Title: Activated CDC42 kinase 1 (Tnk2), Mus musculus [O54967]

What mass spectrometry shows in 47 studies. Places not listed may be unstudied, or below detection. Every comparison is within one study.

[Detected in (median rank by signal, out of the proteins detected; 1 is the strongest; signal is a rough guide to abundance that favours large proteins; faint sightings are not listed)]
cerebellum [no. 2800 of 6000 (2 studies, 2100 to 3500)]
striatum [no. 3300 of 7700 (2 studies, 2000 to 4600)]
soleus muscle [no. 2700 of 4800 (1 study)]
colon epithelial cells [no. 3000 of 4700 (1 study)]
MIN6 cells [no. 4000 of 8300 (1 study)]
hippocampus [no. 4000 of 7300 (3 studies, 2000 to 4600)]
embryonic fibroblasts [no. 4500 of 7900 (4 studies, 990 to 6100)]
brain [no. 5000 of 9700 (2 studies, 4000 to 5900)]
podocytes [no. 4400 of 7400 (1 study)]
thoracic aorta [no. 4600 of 7900 (1 study)]
cerebral cortex [no. 5000 of 8600 (1 study)]
glomeruli [no. 5400 of 9700 (1 study)]
CD8+ T cells [no. 4600 of 6800 (2 studies, 4500 to 4600)]
thalamus [no. 5300 of 8800 (1 study)]
liver [no. 5800 of 9600 (2 studies, 4300 to 7200)]
primary neurons [no. 6100 of 9200 (1 study)]
kidney glomerulus [no. 6000 of 8800 (1 study)]
kidney [no. 7300 of 11000 (1 study)]

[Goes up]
splenic CD23+ B cells from mice, purified and stimulated in vitro | TLR9 ligand added vs none, in wild-type B cells stimulated with anti-IgM and anti-CD40 | 1.8x (n=4)
splenic CD23+ B cells from mice, purified and stimulated in vitro | TLR9 ligand added vs none, in Rock1 knockout B cells stimulated with anti-IgM and anti-CD40 | 1.8x (n=4)
membrane fraction of bone marrow cells from INR leukemic mice co-cultured with bone marrow endothelial cells | Compound 27 Elovl1 inhibitor (7 days) vs vehicle | 1.7x (n=3)
brain of C57BL/6J mice | 4 weeks vs 1 week of age | 1.5x (n=9)
mouse CD8 T cells activated and expanded in culture for 8 days | Dot1l knockout vs wild type | 1.7x (n=4)
mouse kidney medullary (KM) cells | ethanol vs untreated, in wild-type cells | quantified only in WT EtOH (n=3)
cultured primary mouse mast cells | IL-4 vs untreated | 1.6x (n=4)
cultured primary mouse mast cells | IgE and IL-4 vs untreated | 1.6x (n=4)
subcutaneous white adipose tissue of male C57BL/6J mice | cold (5 °C) vs thermoneutral (30 °C), 3 weeks | 1.7x (n=5)

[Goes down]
CD19+ B cells sorted from lymph nodes of adult C57BL/6 mice | LPS and IL-4 (24 h) vs naive | 3.7x (n=3)
B cells purified from lymph nodes of adult C57BL/6 mice | anti-CD40 (40 h) vs naive | 2.3x (n=3)
B cells purified from lymph nodes of adult C57BL/6 mice | anti-CD40 + IL-4 (40 h) vs naive | 1.5x (n=3)
B cells purified from lymph nodes of adult C57BL/6 mice | anti-IgM (40 h) vs naive | quantified only in naive (n=3)
B cells purified from lymph nodes of adult C57BL/6 mice | anti-IgM + anti-CD40 + IL-4 (40 h) vs naive | 2x (n=3)
B cells purified from lymph nodes of adult C57BL/6 mice | anti-IgM + IL-4 (40 h) vs naive | 2.1x (n=3)
in vitro activated cytotoxic T lymphocytes from mouse, maintained in IL-2 | Usp30 knockout vs wild type, IL-2 maintained | 2.2x (n=4)
mouse embryonic fibroblasts with non-phosphorylatable eIF2α (S51A, A/A) | 200 nM halofuginone (5 h) vs untreated, in eIF2α A/A cells | 1.3x (n=2)
mouse Hepa1-6 hepatoma cells | 6-AN/Cys@ZIF-8 (24 h) vs untreated | 1.9x (n=4)
liver of male C57BL/6 mice | CCl4 vs olive oil control | 1.3x (n=3)
allograft tumors of mouse melanoma cells grown in C57BL/6 mice | Ndufs4 knockout vs non-targeting control | 1.4x (n=4)

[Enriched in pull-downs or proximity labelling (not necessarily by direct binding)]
anti-AP-2 alpha and control IgG immunoprecipitates from cerebellum of 8-week-old wild-type mice | AP-2 alpha immunoprecipitation vs control IgG immunoprecipitation | quantified only in AP-2 alpha IP (n=4)
biotinylated proteins captured from hippocampal CA1 pyramidal neurons of mice | PSD95 intrabody-TurboID vs control TurboID | 2.4x (n=4)
biotinylated proteins captured from hippocampal CA1 pyramidal neurons of mice | Homer1 intrabody-TurboID vs control TurboID | 5.5x (n=4)
streptavidin pull-downs of TurboID-biotinylated proteins from hippocampus-cortex of adult C57BL/6J mice expressing TurboID in neurons after 5 days of biotin in drinking water | BIN1 isoform 1-TurboID vs cytosolic TurboID proximity labeling | 2.5x (n=9)

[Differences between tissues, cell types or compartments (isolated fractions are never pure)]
Mus musculus T-cell blasts | exosomes vs parental cell lysate | 18x higher (n=3)

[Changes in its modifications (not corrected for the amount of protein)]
S622 phosphorylation (O54967): mouse 3T3-L1 adipocytes differentiated in culture | insulin (100 nM, 10 min) vs no insulin, in control cells | 2.5x higher (n=6)
S622 phosphorylation (O54967): mouse 3T3-L1 adipocytes differentiated in culture | insulin (100 nM, 10 min) vs no insulin, in MPQ-treated cells | 4.4x higher (n=4)
S622 phosphorylation (O54967): mouse 3T3-L1 adipocytes differentiated in culture | chronic insulin vs untreated, both insulin-stimulated | 3.5x lower (n=4)
S622 phosphorylation (O54967): mouse 3T3-L1 adipocytes differentiated in culture | dexamethasone vs untreated, both insulin-stimulated | 2.7x lower (n=4); this study has 2 more such comparisons
S757 phosphorylation (UID20695): mouse IB10 embryonic stem cells | 0.1 Gy X-rays vs unirradiated, 0.5 h after irradiation | 1.6x lower (n=6)
S772 phosphorylation (O54967): quiescent primary lung fibroblasts from mice, grown to confluence in culture | 450 mOsm/l medium vs 350 mOsm/l control, both at 37 °C | 1.3x higher (n=2)
S772 phosphorylation (O54967): mouse NIH3T3 cell clones stably expressing human Erk1 | day 3 vs day 1 after plating, Erk1 R84H | 2.6x lower (n=3)
S772 phosphorylation (O54967): mouse NIH3T3 cell clones stably expressing human Erk1 | BVD-523 vs no inhibitor, Erk1 R84S, day 3 | 3.1x lower (n=3)
S772 and/or S776 phosphorylation (O54967): mouse 3T3-L1 adipocytes differentiated in culture | chronic insulin vs untreated, both insulin-stimulated | 1.5x lower (n=4)
S772 and/or S776 phosphorylation (O54967): mouse 3T3-L1 adipocytes differentiated in culture | dexamethasone vs untreated, both insulin-stimulated | 2.4x lower (n=4)
S772 and/or S776 phosphorylation (O54967): mouse 3T3-L1 adipocytes differentiated in culture | dexamethasone vs untreated, both unstimulated | 3.3x lower (n=4)
S772 and/or S776 phosphorylation (O54967): mouse 3T3-L1 adipocytes differentiated in culture | TNF vs untreated, both unstimulated | 1.8x lower (n=4)
S776 phosphorylation (O54967): mouse 3T3-L1 adipocytes differentiated in culture | LY2090314 (100 nM, 20 min) vs DMSO | 2.1x lower (n=4)
S800 phosphorylation (O54967): mouse 3T3-L1 adipocytes differentiated in culture | dexamethasone vs untreated, both insulin-stimulated | 2.8x lower (n=4)
S800 phosphorylation (O54967): mouse 3T3-L1 adipocytes differentiated in culture | dexamethasone vs untreated, both unstimulated | 3.4x lower (n=4)
S800 phosphorylation (O54967): mouse 3T3-L1 adipocytes differentiated in culture | TNF vs untreated, both unstimulated | 1.5x lower (n=4)
S800 phosphorylation (O54967): mouse Ba/F3 pro-B cells expressing JAK2 | ruxolitinib and EPO vs EPO alone, wild-type JAK2 | 1.5x lower (n=4)
S800 phosphorylation (O54967): ULK1/ULK2 double knockout mouse embryonic fibroblasts | HBSS starvation (1 h) vs fed DMEM, in ULK1-re-expressing cells | 1.5x higher (n=5)
T104 phosphorylation (O54967): mouse 3T3-L1 adipocytes differentiated in culture | chronic insulin vs untreated, both insulin-stimulated | 1.9x lower (n=4)
T104 phosphorylation (O54967): mouse 3T3-L1 adipocytes differentiated in culture | TNF vs untreated, both insulin-stimulated | 1.8x lower (n=4)
T584 phosphorylation (O54967): mouse 3T3-L1 adipocytes differentiated in culture | chronic insulin vs untreated, both insulin-stimulated | 3.4x lower (n=4)
T584 phosphorylation (O54967): mouse 3T3-L1 adipocytes differentiated in culture | dexamethasone vs untreated, both insulin-stimulated | 6x lower (n=4)
T618 phosphorylation (O54967): mouse 3T3-L1 adipocytes differentiated in culture | insulin (100 nM, 10 min) vs no insulin, in control cells | 2.6x higher (n=6)
T618 phosphorylation (O54967): mouse 3T3-L1 adipocytes differentiated in culture | insulin (100 nM, 10 min) vs no insulin, in MPQ-treated cells | 4.5x higher (n=4)
T618 phosphorylation (O54967): mouse 3T3-L1 adipocytes differentiated in culture | chronic insulin vs untreated, both insulin-stimulated | 2.7x lower (n=4)
T618 phosphorylation (O54967): mouse 3T3-L1 adipocytes differentiated in culture | dexamethasone vs untreated, both insulin-stimulated | 2.6x lower (n=4)
T618 phosphorylation (O54967): mouse 3T3-L1 adipocytes differentiated in culture | TNF vs untreated, both insulin-stimulated | 1.5x lower (n=4)
T618 and/or S622 phosphorylation (O54967): mouse Ba/F3 pro-B cells expressing JAK2 | JAK2 V617F vs wild-type JAK2, both untreated | 2x higher (n=4)
Y284 phosphotyrosine (O54967): mouse NMuMG mammary epithelial cells stably expressing the indicated construct | Fgfr2 lacking exon 18 vs full-length Fgfr2 | 4.6x lower (n=3)
Y842 phosphorylation (O54967): mouse 3T3-L1 adipocytes differentiated in culture | chronic insulin vs untreated, both insulin-stimulated | 1.8x lower (n=4)
Y842 phosphorylation (O54967): mouse 3T3-L1 adipocytes differentiated in culture | dexamethasone vs untreated, both insulin-stimulated | 3.4x lower (n=4)
Y842 phosphorylation (O54967): mouse 3T3-L1 adipocytes differentiated in culture | TNF vs untreated, both insulin-stimulated | 6.4x lower (n=4)
Y842 phosphorylation (O54967): mouse 3T3-L1 adipocytes differentiated in culture | dexamethasone vs untreated, both unstimulated | 3.9x lower (n=4)
Y842 phosphorylation (O54967): mouse 3T3-L1 adipocytes differentiated in culture | TNF vs untreated, both unstimulated | 4.2x lower (n=4)
Y842 phosphorylation (O54967): mouse Ba/F3 pro-B cells expressing JAK2 V617F | Ybx1 shRNA knockdown vs non-targeting shRNA | 1.7x lower (n=4)
Y842 phosphorylation (O54967): short-term expanded primary CD4+ T cells from mouse lymph nodes and spleen | TCR stimulation (120 s) vs unstimulated | 2.6x higher (n=3)
Y842 phosphorylation (O54967): short-term expanded primary CD4+ T cells from mouse lymph nodes and spleen | TCR stimulation (300 s) vs unstimulated | 2.3x higher (n=3)
Y842 phosphorylation (O54967): short-term expanded primary CD4+ T cells from mouse lymph nodes and spleen | TCR stimulation (600 s) vs unstimulated | 2x higher (n=3)
Y842 phosphotyrosine (O54967): mouse NMuMG mammary epithelial cells stably expressing the indicated construct | Fgfr2 lacking exon 18 vs full-length Fgfr2 | 2.7x lower (n=3)